Equus caballus FBLN7 (Fibulin 7) [F6WD07]

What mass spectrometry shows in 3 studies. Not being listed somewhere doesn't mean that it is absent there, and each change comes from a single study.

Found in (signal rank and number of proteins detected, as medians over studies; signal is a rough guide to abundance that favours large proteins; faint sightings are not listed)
synovial fluid: rank 220 of 670 (1 study)
articular cartilage: rank 520 of 3000 (1 study)
superficial digital flexor tendon: rank 1700 of 4600 (1 study)
deep digital flexor tendon: rank 1700 of 3900 (1 study)
common digital extensor tendon: rank 2600 of 3800 (1 study)

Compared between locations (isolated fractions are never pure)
deep digital flexor tendon vs common digital extensor tendon — Equus caballus — 1.8-fold higher (n=19)
superficial digital flexor tendon vs common digital extensor tendon — Equus caballus — 1.6-fold higher (n=19)